Title: allo-Threonine

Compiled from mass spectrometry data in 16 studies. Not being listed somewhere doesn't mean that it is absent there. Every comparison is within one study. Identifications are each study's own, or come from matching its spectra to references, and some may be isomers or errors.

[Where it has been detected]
- blood plasma (Homo sapiens); 4 studies
- feces (Homo sapiens); 2 studies
- urine (Homo sapiens); 2 studies
- whole animal (Caenorhabditis elegans); 1 study
- latex (Hevea brasiliensis); 1 study
- brain (Mus musculus); 1 study
- hindbrain (Mus musculus); 1 study
- feces (Mus musculus); 1 study
- blood serum (Mus musculus); 1 study
- rumen fluid (Ovis aries); 1 study
- hippocampus (Rattus norvegicus); 1 study
- blood plasma (Rattus norvegicus); 1 study

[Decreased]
- fasting for 4 hours vs fed ad libitum, in whole Caenorhabditis elegans worms: quantified only in fed (n=3)